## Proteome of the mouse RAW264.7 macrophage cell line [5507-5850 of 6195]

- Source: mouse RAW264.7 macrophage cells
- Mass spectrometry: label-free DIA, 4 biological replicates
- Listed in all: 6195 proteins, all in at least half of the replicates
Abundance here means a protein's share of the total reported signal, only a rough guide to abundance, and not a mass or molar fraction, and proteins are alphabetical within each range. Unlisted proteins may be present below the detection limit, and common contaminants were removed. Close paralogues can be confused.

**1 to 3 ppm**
- Abhd1 (Protein ABHD1)
- Abhd6 (Monoacylglycerol lipase ABHD6)
- Actr6 (Actin-related protein 6)
- Adnp2 (Activity-dependent neuroprotector homeobox protein 2)
- Aebp2 (Zinc finger protein AEBP2)
- Aen (Apoptosis-enhancing nuclease)
- Afg1l (AFG1-like ATPase)
- Aldh1b1 (Aldehyde dehydrogenase X, mitochondrial)
- Aldh7a1 (Alpha-aminoadipic semialdehyde dehydrogenase)
- Alg1 (Chitobiosyldiphosphodolichol beta-mannosyltransferase)
- Amotl1 (Angiomotin-like protein 1)
- Anapc10 (Anaphase-promoting complex subunit 10)
- Anapc11 (Anaphase-promoting complex subunit 11)
- Ankib1 (Ankyrin repeat and IBR domain-containing protein 1)
- Ankrd27 (Ankyrin repeat domain-containing protein 27)
- Ankrd54 (Ankyrin repeat domain-containing protein 54)
- Ap1s2 (AP-1 complex subunit sigma-2)
- Ap5b1 (AP-5 complex subunit beta-1)
- Aptx (Aprataxin)
- Arhgap21 (Rho GTPase-activating protein 21)
- Arhgap26 (Rho GTPase-activating protein 26)
- Arhgap35 (Rho GTPase-activating protein 35)
- Arl6 (ADP-ribosylation factor-like protein 6)
- Asb3 (Ankyrin repeat and SOCS box protein 3)
- Atf2 (Cyclic AMP-dependent transcription factor ATF-2)
- Atg16l2 (Protein Atg16l2)
- Atg4b (Cysteine protease ATG4B)
- Atp11c (Phospholipid-transporting ATPase 11C)
- Atp13a3 (Polyamine-transporting ATPase 13A3)
- Atpsckmt (ATP synthase subunit C lysine N-methyltransferase)
- Atrip (ATR-interacting protein)
- Atxn1 (Ataxin-1)
- Atxn7l3 (Ataxin-7-like protein 3)
- B3GNT2 (N-acetyllactosaminide beta-1,3-N-acetylglucosaminyltransferase 2)
- Bcar3 (Breast cancer anti-estrogen resistance protein 3 homolog)
- Bcl6 (B-cell lymphoma 6 protein homolog)
- Bcl7b (B-cell CLL/lymphoma 7 protein family member B)
- Bcl9 (B-cell CLL/lymphoma 9 protein)
- Bloc1s1 (Biogenesis of lysosome-related organelles complex 1 subunit 1)
- Bloc1s6 (Biogenesis of lysosome-related organelles complex 1 subunit 6)
- Borcs5 (BLOC-1-related complex subunit 5)
- Bpgm (Bisphosphoglycerate mutase)
- Brip1 (Fanconi anemia group J protein homolog)
- Bsn (Protein bassoon)
- Camsap1 (Calmodulin-regulated spectrin-associated protein 1)
- Camsap2 (Calmodulin-regulated spectrin-associated protein 2)
- Cant1 (Soluble calcium-activated nucleotidase 1)
- Capn5 (Calpain-5)
- Ccdc61 (Centrosomal protein CCDC61)
- Ccnl2 (Cyclin-L2)
- Ccnt2 (Cyclin-T2)
- Cd109 (CD109 antigen)
- Cd33 (Myeloid cell surface antigen CD33)
- Cd40 (Tumor necrosis factor receptor superfamily member 5)
- Cdc20 (Cell division cycle protein 20 homolog)
- Cdca7l (Cell division cycle-associated 7-like protein)
- Cdk19/Cdk8 (Cyclin-dependent kinase 19)
- Cdk5rap2 (CDK5 regulatory subunit-associated protein 2)
- Cenpi (Centromere protein I)
- Cenpq (Centromere protein Q)
- Cenpt (Centromere protein T)
- Cep128 (Centrosomal protein of 128 kDa)
- Cep152 (Centrosomal protein of 152 kDa)
- Cep350 (Centrosome-associated protein 350)
- Cep76 (Centrosomal protein of 76 kDa)
- Cfl2 (Cofilin-2)
- Clasrp (CLK4-associating serine/arginine rich protein)
- Clec16a (Protein CLEC16A)
- Cnot4 (CCR4-NOT transcription complex subunit 4)
- Cntrob (Centrobin)
- Crybg3 (Beta/gamma crystallin domain-containing protein 3)
- Ctdnep1 (CTD nuclear envelope phosphatase 1)
- Cyth2 (Cytohesin-2)
- Dag1 (Dystroglycan 1)
- Daxx (Death domain-associated protein 6)
- Dcp1b (mRNA-decapping enzyme 1B)
- Dcp2 (m7GpppN-mRNA hydrolase)
- Ddx11 (ATP-dependent DNA helicase DDX11)
- Dgkg (Diacylglycerol kinase gamma)
- Dhx34 (Probable ATP-dependent RNA helicase DHX34)
- Dipk2a (Divergent protein kinase domain 2A)
- Dis3l (DIS3-like exonuclease 1)
- Dnajc15 (DnaJ homolog subfamily C member 15)
- Dnajc24 (DnaJ homolog subfamily C member 24)
- Dnmbp (Dynamin-binding protein)
- Dpep2 (Dipeptidase 2)
- Dph6 (Diphthine--ammonia ligase)
- Dst (Dystonin)
- Dus1l (tRNA-dihydrouridine(16/17) synthase [NAD(P)(+)]-like)
- Dusp11 (RNA/RNP complex-1-interacting phosphatase)
- Dynlt1 (Dynein light chain Tctex-type 1)
- E2f4 (Transcription factor E2F4)
- Ebag9 (Receptor-binding cancer antigen expressed on SiSo cells)
- Ecd (Protein ecdysoneless homolog)
- Ecm1 (Extracellular matrix protein 1)
- Eif2ak3 (Eukaryotic translation initiation factor 2-alpha kinase 3)
- Eif2ak4 (eIF-2-alpha kinase GCN2)
- Entpd5 (Ectonucleoside triphosphate diphosphohydrolase 5)
- Epb41l1 (Band 4.1-like protein 1)
- Epg5 (Ectopic P granules protein 5 homolog)
- Ern1 (Serine/threonine-protein kinase/endoribonuclease IRE1)
- F8a1 (40-kDa huntingtin-associated protein)
- Fbln1 (Fibulin-1)
- Fbxo42 (F-box only protein 42)
- Fbxo6 (F-box only protein 6)
- Fem1b (Protein fem-1 homolog B)
- Ferry3 (FERRY endosomal RAB5 effector complex subunit 3)
- Filip1l (Filamin A-interacting protein 1-like)
- Flywch1 (FLYWCH-type zinc finger-containing protein 1)
- Fntb (Protein farnesyltransferase subunit beta)
- Fosl2 (Fos-related antigen 2)
- Foxred2 (FAD-dependent oxidoreductase domain-containing protein 2)
- Gatc (Glutamyl-tRNA(Gln) amidotransferase subunit C, mitochondrial)
- Gid8 (Glucose-induced degradation protein 8 homolog)
- Gmeb1 (Glucocorticoid modulatory element-binding protein 1)
- Gorab (RAB6-interacting golgin)
- Gpbp1 (Vasculin)
- Gpcpd1 (Glycerophosphocholine phosphodiesterase GPCPD1)
- Gstt3 (Glutathione S-transferase theta-3)
- Gtf2h4 (General transcription factor IIH subunit 4)
- Gvin1 (Interferon-induced very large GTPase 1)
- Habp4 (Intracellular hyaluronan-binding protein 4)
- Hdac10 (Polyamine deacetylase HDAC10)
- Hdac5 (Histone deacetylase 5)
- Helz (Probable helicase with zinc finger domain)
- Hif1an (Hypoxia-inducible factor 1-alpha inhibitor)
- Hint3 (Adenosine 5'-monophosphoramidase HINT3)
- Hjurp (Holliday junction recognition protein)
- Hmg20b (SWI/SNF-related matrix-associated actin-dependent regulator of chromatin subfamily E member 1-related)
- Iba57 (Iron-sulfur cluster assembly factor IBA57, mitochondrial)
- Ice2 (Little elongation complex subunit 2)
- Ids (Iduronate 2-sulfatase)
- Ifnar2 (Interferon alpha/beta receptor 2)
- Ift27 (Intraflagellar transport protein 27 homolog)
- Il10rb (Interleukin-10 receptor subunit beta)
- Jagn1 (Protein jagunal homolog 1)
- Kansl1 (KAT8 regulatory NSL complex subunit 1)
- Kansl3 (KAT8 regulatory NSL complex subunit 3)
- Kat6a (Histone acetyltransferase KAT6A)
- Kat8 (Histone acetyltransferase KAT8)
- Katnb1 (Katanin p80 WD40 repeat-containing subunit B1)
- Kctd5 (BTB/POZ domain-containing protein KCTD5)
- Kdm6a (Lysine-specific demethylase 6A)
- Khnyn (Protein KHNYN)
- Kif14 (Kinesin-like protein KIF14)
- Kif20b (Kinesin-like protein KIF20B)
- Kifbp (KIF-binding protein)
- Kifc3 (Kinesin-like protein KIFC3)
- Klf4 (Krueppel-like factor 4)
- Klhdc10 (Kelch domain-containing protein 10)
- Klhl42 (Kelch-like protein 42)
- Klhl7 (Kelch-like protein 7)
- Kmt2a (Histone-lysine N-methyltransferase 2A)
- Lamc1 (Laminin subunit gamma-1)
- Lilrb4a (Leukocyte immunoglobulin-like receptor subfamily B member 4A)
- Lin54 (Protein lin-54 homolog)
- Lrrk1 (Leucine-rich repeat serine/threonine-protein kinase 1)
- Lsm1 (U6 snRNA-associated Sm-like protein LSm1)
- Macir (Macrophage immunometabolism regulator)
- Map2k5 (Dual specificity mitogen-activated protein kinase kinase 5)
- Map3k11 (Mitogen-activated protein kinase kinase kinase 11)
- Mcm10 (Protein MCM10 homolog)
- Mcur1 (Mitochondrial calcium uniporter regulator 1)
- Med11 (Mediator of RNA polymerase II transcription subunit 11)
- Med27 (Mediator of RNA polymerase II transcription subunit 27)
- Mfn1 (Mitofusin-1)
- Mga (MAX gene-associated protein)
- Mgrn1 (E3 ubiquitin-protein ligase MGRN1)
- Mical3 ([F-actin]-monooxygenase MICAL3)
- Micall1 (MICAL-like protein 1)
- Mkrn1 (E3 ubiquitin-protein ligase makorin-1)
- Mrps18c (Small ribosomal subunit protein bS18m)
- Msl2 (E3 ubiquitin-protein ligase MSL2)
- Mtm1 (Myotubularin)
- Mtrf1 (Peptide chain release factor 1, mitochondrial)
- Myo19 (Unconventional myosin-XIX)
- Nat2 (Arylamine N-acetyltransferase 2)
- Nat9 (Alpha/beta-tubulin-N-acetyltransferase 9)
- Nbr1 (Next to BRCA1 gene 1 protein)
- Ncoa6 (Nuclear receptor coactivator 6)
- Ndel1 (Nuclear distribution protein nudE-like 1)
- Ndor1 (NADPH-dependent diflavin oxidoreductase 1)
- Nek3 (Serine/threonine-protein kinase Nek3)
- Nf2 (Merlin)
- Nfatc3 (Nuclear factor of activated T-cells, cytoplasmic 3)
- Nme6 (Nucleoside diphosphate kinase 6)
- Nrros (Transforming growth factor beta activator LRRC33)
- Nudt13 (NAD(P)H pyrophosphatase NUDT13, mitochondrial)
- Nudt7 (Peroxisomal coenzyme A diphosphatase NUDT7)
- Odf2 (Outer dense fiber protein 2)
- Ofd1 (Centriole and centriolar satellite protein OFD1)
- Orc6 (Origin recognition complex subunit 6)
- Ostm1 (Osteopetrosis-associated transmembrane protein 1)
- Otud5 (OTU domain-containing protein 5)
- Oxsm (3-oxoacyl-[acyl-carrier-protein] synthase, mitochondrial)
- Pank1 (Pantothenate kinase 1)
- Pank3 (Pantothenate kinase 3)
- Paox (Peroxisomal N(1)-acetyl-spermine/spermidine oxidase)
- Pask (PAS domain-containing serine/threonine-protein kinase)
- Pbx2 (Pre-B-cell leukemia transcription factor 2)
- Pex13 (Peroxisomal membrane protein PEX13)
- Pfkfb2 (6-phosphofructo-2-kinase/fructose-2,6-bisphosphatase 2)
- Pgap1 (GPI inositol-deacylase)
- Phaf1 (Phagosome assembly factor 1)
- Phf21a (PHD finger protein 21A)
- Phka2 (Phosphorylase b kinase regulatory subunit alpha, liver isoform)
- Phkg2 (Phosphorylase b kinase gamma catalytic chain, liver/testis isoform)
- Phyhd1 (Phytanoyl-CoA dioxygenase domain-containing protein 1)
- Pias1 (E3 SUMO-protein ligase PIAS1)
- Pick1 (PRKCA-binding protein)
- Pigo (GPI ethanolamine phosphate transferase 3, catalytic subunit)
- Pigq (Phosphatidylinositol N-acetylglucosaminyltransferase subunit Q)
- Plau (Urokinase-type plasminogen activator)
- Pld1 (Phospholipase D1)
- Plekhm2 (Pleckstrin homology domain-containing family M member 2)
- Plxna1 (Plexin-A1)
- Plxnc1 (Plexin-C1)
- Pmf1 (Polyamine-modulated factor 1)
- Pol (Retrovirus-related Pol polyprotein)
- Pold4 (DNA polymerase delta subunit 4)
- Polr3gl (DNA-directed RNA polymerase III subunit RPC7-like)
- Prdm10 (PR domain zinc finger protein 10)
- Prkd2 (Serine/threonine-protein kinase D2)
- Prkd3 (Serine/threonine-protein kinase D3)
- Q8C5K5 (Uncharacterized protein CXorf38 homolog)
- Q8K207 (Uncharacterized protein C1orf21 homolog)
- Q8VCE4 (Uncharacterized protein C9orf40 homolog)
- Q9D7E4 (UPF0449 protein C19orf25 homolog)
- Rab28 (Ras-related protein Rab-28)
- Rab2b (Ras-related protein Rab-2B)
- Rab43 (Ras-related protein Rab-43)
- Rad54l (DNA repair and recombination protein RAD54-like)
- Rai1 (Retinoic acid-induced protein 1)
- Rai14 (Ankycorbin)
- Rasal1 (RasGAP-activating-like protein 1)
- Rbmx2 (RNA-binding motif protein, X-linked 2)
- Rcor3 (REST corepressor 3)
- Recql4 (ATP-dependent DNA helicase Q4)
- Repin1 (DNA-binding protein REPIN1)
- Retreg1 (Reticulophagy regulator 1)
- Retreg2 (Reticulophagy regulator 2)
- Rhof (Rho-related GTP-binding protein RhoF)
- Rictor (Rapamycin-insensitive companion of mTOR)
- Ripk2 (Receptor-interacting serine/threonine-protein kinase 2)
- Rmc1 (Regulator of MON1-CCZ1 complex)
- Rnf169 (E3 ubiquitin-protein ligase RNF169)
- Rnf170 (E3 ubiquitin-protein ligase RNF170)
- Rpap2 (Putative RNA polymerase II subunit B1 CTD phosphatase Rpap2)
- Rpl37 (Large ribosomal subunit protein eL37)
- Rps6kc1 (Ribosomal protein S6 kinase delta-1)
- Rtp4 (Receptor-transporting protein 4)
- Rxra/Rxrb (Retinoic acid receptor RXR-alpha)
- Scnm1 (Sodium channel modifier 1)
- Secisbp2l (Selenocysteine insertion sequence-binding protein 2-like)
- Sema4a (Semaphorin-4A)
- Sh3bgrl2 (SH3 domain-binding glutamic acid-rich-like protein 2)
- Shkbp1 (SH3KBP1-binding protein 1)
- Shpk (Sedoheptulokinase)
- Siglec1 (Sialoadhesin)
- Sin3b (Paired amphipathic helix protein Sin3b)
- Sipa1l3 (Signal-induced proliferation-associated 1-like protein 3)
- Sirt4 (NAD-dependent protein lipoamidase sirtuin-4, mitochondrial)
- Siva1 (Apoptosis regulatory protein Siva)
- Slc25a30 (Kidney mitochondrial carrier protein 1)
- Slc25a40 (Mitochondrial glutathione transporter SLC25A40)
- Slc25a46 (Mitochondrial outer membrane protein SLC25A46)
- Slc39a6 (Zinc transporter ZIP6)
- Slc9a1 (Sodium/hydrogen exchanger 1)
- Smg5 (Nonsense-mediated mRNA decay factor SMG5)
- Smpd1 (Sphingomyelin phosphodiesterase)
- Snx10 (Sorting nexin-10)
- Snx20 (Sorting nexin-20)
- Sos2 (Son of sevenless homolog 2)
- Spice1 (Spindle and centriole-associated protein 1)
- Sra1 (Steroid receptor RNA activator 1)
- Ssh2 (Protein phosphatase Slingshot homolog 2)
- St3gal1 (CMP-N-acetylneuraminate-beta-galactosamide-alpha-2,3-sialyltransferase 1)
- St6galnac4 (Alpha-N-acetyl-neuraminyl-2,3-beta-galactosyl-1,3-N-acetyl-galactosaminide alpha-2,6-sialyltransferase)
- Supt20h (Transcription factor SPT20 homolog)
- Tada3 (Transcriptional adapter 3)
- Taf10 (Transcription initiation factor TFIID subunit 10)
- Taf2 (Transcription initiation factor TFIID subunit 2)
- Taf8 (Transcription initiation factor TFIID subunit 8)
- Taok2 (Serine/threonine-protein kinase TAO2)
- Tasor2 (Protein TASOR 2)
- Tatdn3 (Putative deoxyribonuclease TATDN3)
- Tbc1d20 (TBC1 domain family member 20)
- Tbc1d31 (TBC1 domain family member 31)
- Tceanc2 (Transcription elongation factor A N-terminal and central domain-containing protein 2)
- Tcf4 (Transcription factor 4)
- Tent2 (Poly(A) RNA polymerase GLD2)
- Tepsin (AP-4 complex accessory subunit Tepsin)
- Tgfbr1 (TGF-beta receptor type-1)
- Them4 (Acyl-coenzyme A thioesterase THEM4)
- Thumpd2 (U6 snRNA (guanine-N(2))-methyltransferase THUMPD2)
- Tlr4 (Toll-like receptor 4)
- Tmco6 (Transmembrane and coiled-coil domain-containing protein 6)
- Tmem123 (Porimin)
- Tmem129 (E3 ubiquitin-protein ligase TM129)
- Tmem259 (Membralin)
- Tnip2 (TNFAIP3-interacting protein 2)
- Tonsl (Tonsoku-like protein)
- Topors (E3 ubiquitin-protein ligase Topors)
- Tp53bp2 (Apoptosis-stimulating of p53 protein 2)
- Tpcn1 (Two pore calcium channel protein 1)
- Tpmt (Thiopurine S-methyltransferase)
- Traf3 (TNF receptor-associated factor 3)
- Traf3ip3 (TRAF3-interacting JNK-activating modulator)
- Traf6 (TNF receptor-associated factor 6)
- Trdmt1 (tRNA (cytosine(38)-C(5))-methyltransferase)
- Trim16 (Tripartite motif-containing protein 16)
- Trim21 (E3 ubiquitin-protein ligase TRIM21)
- Trim35 (E3 ubiquitin-protein ligase TRIM35)
- Trim65 (E3 ubiquitin-protein ligase TRIM65)
- Tspan13 (Tetraspanin-13)
- Tyw3 (tRNA wybutosine-synthesizing protein 3 homolog)
- Tyw5 (tRNA wybutosine-synthesizing protein 5)
- U2af1l4 (Splicing factor U2AF 26 kDa subunit)
- Uaca (Uveal autoantigen with coiled-coil domains and ankyrin repeats)
- Ubr3 (E3 ubiquitin-protein ligase UBR3)
- Ubxn2b (UBX domain-containing protein 2B)
- Ulk1 (Serine/threonine-protein kinase ULK1)
- Ung (Uracil-DNA glycosylase)
- Usp34 (Ubiquitin carboxyl-terminal hydrolase 34)
- Usp45 (Ubiquitin carboxyl-terminal hydrolase 45)
- Vezt (Vezatin)
- Vps37b (Vacuolar protein sorting-associated protein 37B)
- Vsir (V-type immunoglobulin domain-containing suppressor of T-cell activation)
- Wdr59 (GATOR2 complex protein WDR59)
- Wdr83 (WD repeat domain-containing protein 83)
- Wdr89 (WD repeat-containing protein 89)
- Wdr90 (WD repeat-containing protein 90)
- Whr1 (Winged helix repair factor 1)
- Wrap53 (Telomerase Cajal body protein 1)
- Zc3h10 (Zinc finger CCCH domain-containing protein 10)
- Zdhhc17 (Palmitoyltransferase ZDHHC17)
- Zfand5 (AN1-type zinc finger protein 5)
- Zfhx4 (Zinc finger homeobox protein 4)
- Zfyve16 (Zinc finger FYVE domain-containing protein 16)
- Zfyve27 (Protrudin)
- Zkscan1 (Zinc finger protein with KRAB and SCAN domains 1)
- Znf668 (Zinc finger protein 668)
- Znf787 (Zinc finger protein 787)
- Znhit3 (Zinc finger HIT domain-containing protein 3)